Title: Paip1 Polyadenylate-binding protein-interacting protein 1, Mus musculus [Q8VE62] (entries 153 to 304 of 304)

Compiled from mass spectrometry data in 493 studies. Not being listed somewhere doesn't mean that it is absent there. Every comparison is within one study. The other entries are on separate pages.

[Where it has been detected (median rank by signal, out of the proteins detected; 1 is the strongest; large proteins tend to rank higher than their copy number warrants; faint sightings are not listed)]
thoracic aorta [rank 3100 of 7900 (1 study)]
mIMCD3 cells [rank 2600 of 5400 (1 study)]
liver endothelial cells [rank 2300 of 4100 (1 study)]
intestinal epithelial cells [rank 3000 of 7300 (1 study)]
mast cells [rank 2900 of 6600 (1 study)]
MutuDC cells [rank 2900 of 6400 (1 study)]
glomeruli [rank 3600 of 9700 (1 study)]
cortical thymic epithelial cells [rank 2000 of 2900 (1 study)]
peripheral nerve [rank 2000 of 2900 (1 study)]
cardiomyocytes [rank 2800 of 5800 (2 studies, 2600 to 3100)]
gonadal adipose tissue [rank 3000 of 6400 (1 study)]
activated B cells [rank 3300 of 7800 (2 studies, 3200 to 3300)]
adipose tissue [rank 3000 of 6500 (1 study)]
subcutaneous adipose tissue [rank 3000 of 6200 (2 studies, 800 to 5100)]
kidney medullary cells [rank 2400 of 4200 (1 study)]
skin fibroblasts [rank 2800 of 5400 (1 study)]
CLU177 cells [rank 2400 of 4100 (1 study)]
bone marrow pro/pre-B cells [rank 2400 of 4200 (1 study)]
granulosa cells [rank 2200 of 3200 (1 study)]
T cells [rank 3100 of 6800 (2 studies, 2900 to 3400)]
ventral tegmental area [rank 2200 of 3200 (1 study)]
visceral adipose tissue [rank 3000 of 6300 (2 studies, 990 to 5100)]
subcutaneous white adipose tissue [rank 3000 of 6100 (3 studies, 2600 to 3100)]
splenic red pulp macrophages [rank 3100 of 6400 (1 study)]
blood progenitor cells [rank 3500 of 8300 (1 study)]
Hoxb8-derived macrophages [rank 2800 of 5100 (2 studies, 2500 to 3000)]
tendon [rank 2300 of 3600 (1 study)]
distal colon [rank 3000 of 6000 (1 study)]
proximal colon [rank 3000 of 5900 (1 study)]
bone marrow [rank 3400 of 7600 (2 studies, 3000 to 3800)]
cytotoxic T cells [rank 3200 of 6600 (5 studies, 2800 to 3500)]
spermatogonia [rank 3400 of 7300 (1 study)]
spinal cord macrophages [rank 3600 of 8400 (1 study)]
hippocampal CA pyramidal cell layer [rank 2400 of 3800 (1 study)]
hematopoietic progenitor cells [rank 3200 of 6600 (1 study)]
pancreatic cancer organoids [rank 2900 of 5100 (1 study)]
primary neurons [rank 3900 of 9200 (1 study)]
RAW264.7 cells [rank 3100 of 5700 (2 studies, 2700 to 3500)]
pancreas [rank 3600 of 7400 (2 studies, 3500 to 3700)]
glomerular endothelial cells [rank 2600 of 4000 (1 study)]
blood basophils [rank 2500 of 3700 (1 study)]
B16-F10 cells [rank 3600 of 7400 (1 study)]
MH22a cells [rank 3400 of 6300 (1 study)]
marginal zone B cells [rank 3000 of 4900 (1 study)]
splenic marginal zone B cells [rank 3000 of 4900 (1 study)]
CD4+ T cells [rank 3600 of 7100 (7 studies, 2700 to 4200)]
embryonic stem cells [rank 3100 of 5200 (20 studies, middle half 2900 to 3500)]
IMG microglial cells [rank 3800 of 7700 (2 studies, 3700 to 3900)]
left atrium [rank 3200 of 5300 (2 studies, 2700 to 3700)]
T-cell blasts [rank 2800 of 4100 (1 study)]
CD8+ T cells [rank 3600 of 6800 (9 studies, middle half 3300 to 3800)]
liver sinusoidal endothelial cells [rank 3600 of 6500 (1 study)]
Ba/F3 cells [rank 3400 of 5700 (1 study)]
pluripotent stem cells [rank 3700 of 7000 (1 study)]
Th17 cells [rank 3500 of 6000 (1 study)]
glomerulus [rank 3200 of 5300 (2 studies, 2200 to 4300)]
peritoneal exudate cells [rank 3100 of 4700 (1 study)]
kidney tubules [rank 3500 of 6100 (2 studies, 3400 to 3700)]
lymph node T cells [rank 3800 of 7000 (1 study)]
colon epithelial cells [rank 3800 of 6800 (3 studies, 3000 to 5100)]
aorta [rank 3100 of 4600 (2 studies)]
right atrium [rank 3400 of 5500 (2 studies, 3300 to 3500)]
LM3 cells [rank 3500 of 5800 (1 study)]
N9 microglia [rank 3700 of 6300 (1 study)]
diaphragm [rank 3600 of 6100 (1 study)]
B cells [rank 3800 of 6800 (2 studies, 3600 to 4100)]
activated splenocytes [rank 3400 of 5000 (1 study)]
spinal cord neural stem cells [rank 3500 of 5400 (1 study)]
brain endothelial cells [rank 3600 of 5500 (3 studies, 3000 to 4400)]
Th2 cells [rank 4100 of 7100 (1 study)]
immortalized macrophages [rank 3400 of 4900 (1 study)]
AML cells [rank 3600 of 5600 (1 study)]
gastruloids [rank 3500 of 5000 (1 study)]
bone marrow inflammatory monocytes [rank 4000 of 6700 (1 study)]
spleen B cells [rank 3800 of 5900 (2 studies, 3700 to 4000)]
J774A.1 cells [rank 3800 of 5900 (1 study)]
γδT17 cells [rank 3900 of 6100 (1 study)]
CGR8 cells [rank 4100 of 6000 (1 study)]
ML-1 cells [rank 4800 of 7100 (1 study)]

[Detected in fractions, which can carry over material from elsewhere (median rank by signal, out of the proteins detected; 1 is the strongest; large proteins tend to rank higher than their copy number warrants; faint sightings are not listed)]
mesothelial cells, cytosol [rank 820 of 4200 (1 study)]
small intestinal epithelial cells, cytosol [rank 930 of 4900 (1 study)]
retina, membranes [rank 900 of 4200 (1 study)]
gonadal white adipocytes, culture medium [rank 1500 of 6900 (1 study)]
C2C12 cells, cytoplasm [rank 1900 of 6900 (1 study)]
hippocampus, cytosol [rank 2100 of 7800 (1 study)]
cerebral cortex, cytosol [rank 2300 of 8200 (1 study)]

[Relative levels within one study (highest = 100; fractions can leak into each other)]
1-cell embryo 100, metaphase II oocytes 92, germinal vesicle oocytes 91, 2-cell embryo 81, down to morula 29
MII oocytes 100, late 1-cell embryo 89, 4-cell embryo 76, late 2-cell embryo 75, down to blastocyst 27
cultured microglia 100, microglia 95, BV-2 cells 24
skeletal muscle 100, small intestine 75, brain 60, heart 56, down to liver 21
dorsal spinal cord 100, dorsal root ganglion 56, sciatic nerve 49, paw skin 38
fractions of neural stem cells: cytosol 100, whole 75, nucleus 18
fractions of 4T1 cells: large extracellular vesicles 100, 2800 g pellet 83, blebbisomes 53, small extracellular vesicles 36, down to motile vesicles 33

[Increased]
secreted proteins in concentrated culture supernatant of mouse 9091 pancreatic cancer cells; trametinib plus nintedanib (3 days) vs untreated: 2.5-fold (n=3)
secreted proteins in concentrated culture supernatant of mouse 9091 pancreatic cancer cells; trametinib plus nintedanib (7 days) vs untreated: 2.2-fold (n=3)
primary B cells from mouse lymph nodes; activated vs naive: 2.2-fold (n=3)
CD19+ B cells sorted from lymph nodes of adult C57BL/6 mice; LPS and IL-4 (24 h) vs naive: 1.6-fold (n=3)
B cells purified from lymph nodes of adult C57BL/6 mice; anti-CD40 (40 h) vs naive: 1.6-fold (n=3)
B cells purified from lymph nodes of adult C57BL/6 mice; anti-CD40 + IL-4 (40 h) vs naive: 1.7-fold (n=3)
B cells purified from lymph nodes of adult C57BL/6 mice; anti-IgM (40 h) vs naive: 2.1-fold (n=3)
B cells purified from lymph nodes of adult C57BL/6 mice; anti-IgM + anti-CD40 (40 h) vs naive: 2.1-fold (n=3); this study has 2 more such comparisons
mouse E14Tg2a embryonic stem cells; 2iL to serum/LIF for 1 day vs 2iL: 1.5-fold (n=3)
mouse embryonic stem cell-derived gastruloids; 120 h vs 0 h: 1.8-fold (n=3)
mouse embryonic stem cell-derived gastruloids; 72 h vs 0 h: 1.6-fold (n=3)
mouse embryonic stem cell-derived gastruloids; 96 h vs 0 h: 2-fold (n=3)
inguinal white adipose tissue of adult male C57BL/6J mice; high-fat diet-induced obesity vs chow-fed control: 1.6-fold (n=5)
allograft tumors of mouse melanoma cells grown in C57BL/6 mice; Ndufs4 knockout vs non-targeting control: 1.3-fold (n=4)
oocytes isolated from mouse ovaries; postnatal day 5 vs day 2: 3.8-fold (n=6)
sorted blood reticulocytes of mice; Ube2h conditional knockout vs wild type: 1.3-fold (n=3)
sorted blood reticulocytes of mice; Ube2h conditional knockout (Vav1-Cre) vs wild type: 1.4-fold (n=3)
sorted male germ cells from mouse testis; zygotene vs leptotene spermatocytes: 1.5-fold (n=3)
sorted male germ cells from mouse testis; early pachytene vs zygotene spermatocytes: 1.8-fold (n=3)
sorted male germ cells from mouse testis; early diplotene vs late pachytene spermatocytes: 1.5-fold (n=3)

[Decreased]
blastocysts from C57BL/6J female x PWK/PhJ male mice, cultured in vitro from 8-cell embryos vs full-grown oocytes of C57BL/6J female mice; blastocyst vs full-grown oocyte: 8.9-fold (n=2)
brain of C57BL/6J mice; 4 weeks vs 1 week of age: 1.5-fold (n=9)
mouse embryonic fibroblasts and early iPSC colonies during reprogramming with Yamanaka factors; CYLD-deficient vs wild-type, day 3 of reprogramming: 1.7-fold (n=3)
mouse embryonic fibroblasts and early iPSC colonies during reprogramming with Yamanaka factors; CYLD-deficient vs wild-type, day 4 of reprogramming: 1.9-fold (n=3)
female 1.8 XX mouse embryonic stem cells; XO vs XX wild type: 1.5-fold (n=6)
liver of C57BL/6N-background mice; Apc/Smad4 intestinal cancer cachexia vs wild-type littermates, females: 1.8-fold (n=2)
liver of C57BL/6N-background mice; Apc/Smad4 intestinal cancer cachexia vs wild-type littermates, males: 1.5-fold (n=2)
mouse embryonic fibroblast (MEF) cells; osmotic stress (sucrose 450 mosm/L, 24 h) vs control medium, both mock transfected: 1.9-fold (n=5)
mouse embryonic fibroblast (MEF) cells; osmotic stress (sucrose 450 mosm/L, 24 h) vs control medium, both Bpgm knockdown: 1.6-fold (n=5)
NIH3T3 mouse fibroblast stable clones expressing human Erk1; Erk1 R84H vs wild-type Erk1, day 3: 1.7-fold (n=3)
primary hepatocytes isolated from liver of adult male C57BL/6NTac mice and 2D-cultured vs liver of adult male C57BL/6NTac mice; 24 h 2D culture of primary hepatocytes vs whole liver: 2.1-fold (n=8)

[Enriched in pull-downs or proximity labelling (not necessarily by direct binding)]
co-immunoprecipitates from cultured mouse hippocampal neurons (DIV 20); alpha-adducin pull-down vs control IgG: quantified only in adducin bait (n=2)
streptavidin pull-downs of TurboID-biotinylated proteins from hippocampus-cortex of adult C57BL/6J mice expressing TurboID in neurons after 5 days of biotin in drinking water; BIN1 isoform 1-TurboID vs cytosolic TurboID proximity labeling: 2.2-fold (n=9)
streptavidin pull-downs from medial forebrain bundle of adult mice with APEX2 expressed in dopaminergic neurons; APEX2 labeling vs APEX2-negative control: quantified only in MFB APEX2 (n=4)
co-immunoprecipitations from mouse N2A cells expressing HA-tagged human SFPQ variants or empty vector; wild-type SFPQ pull-down vs empty vector: 3.6-fold (n=4)
co-immunoprecipitations from mouse N2A cells expressing HA-tagged human SFPQ variants or empty vector; altSFPQ pull-down vs empty vector: 5.1-fold (n=4)
co-immunoprecipitations from mouse N2A cells expressing HA-tagged human SFPQ variants or empty vector; NLS-truncated SFPQ pull-down vs empty vector: 4.7-fold (n=4)
co-immunoprecipitations from mouse N2A cells expressing HA-tagged human SFPQ variants or empty vector; wild-type SFPQ pull-down vs empty vector, both under oxidative stress: 2.9-fold (n=4); this study has 2 more such comparisons
nucleic acid affinity pull-downs from lysates of mouse RAW 264.7 macrophages; poly(A:U) vs poly(U): quantified only in poly(A:U) (n=4)
streptavidin pull-downs from striatum of adult mice with APEX2 expressed in dopaminergic neurons; APEX2 labeling vs APEX2-negative control: quantified only in Str APEX2 (n=4)

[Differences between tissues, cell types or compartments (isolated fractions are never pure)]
extracellular vesicles from mouse 4T1 breast cancer cells; MoVes vs large EVs: 3.5-fold lower (n=3)
Mus musculus; brain capillary fraction vs whole brain lysate: 2.5-fold lower (n=4)
Mus musculus; isolated brain endothelial cells vs full brain tissue: 2.5-fold lower (n=4)
Mus musculus; dorsal spinal cord vs dorsal root ganglia: 1.8-fold higher (n=6)
FACS-sorted cells from mouse embryonic stem cell-derived gastruloids; BFP-positive vs reporter-negative cells: 1.6-fold lower (n=3)
Mus musculus; kidney vs brain: 1.4-fold lower (n=2)
Mus musculus; kidney vs brain: 1.5-fold lower (n=2)
Mus musculus; Lgr5-high cells vs Lgr5-low cells: 1.7-fold higher (n=12)
Mus musculus; liver vs brain: 1.4-fold lower (n=2)
Mus musculus; liver vs brain: 1.5-fold lower (n=2)
mouse neural stem cells; nucleus vs whole cell input: 4.1-fold lower (n=4)
mouse neural stem cells; nucleus vs cytosol: 5.6-fold lower (n=4)
Mus musculus; pDC vs cDC1: 1.8-fold higher (n=4)
Mus musculus; pDC vs cDC2: 1.6-fold higher (n=4)
Mus musculus T-cell blasts; exosomes vs parental cell lysate: 9.1-fold higher (n=3)
Mus musculus T-cell blasts; TIS vs parental cell lysate: 2.8-fold higher (n=3)
Mus musculus; thymus vs spleen: 1.7-fold higher (n=3)

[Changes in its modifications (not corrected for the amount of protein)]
S2 phosphorylation (Q8VE62): cultured hippocampal neurons from mouse embryos (DIV21); high KCl (56 mM, 5 min) vs low KCl (5.6 mM, 5 min): 2.3-fold higher (n=4)
S2 phosphorylation (Q8VE62): quiescent primary lung fibroblasts from mice, grown to confluence in culture; 32 °C vs 37 °C, both in 350 mOsm/l medium: 3.2-fold lower (n=2)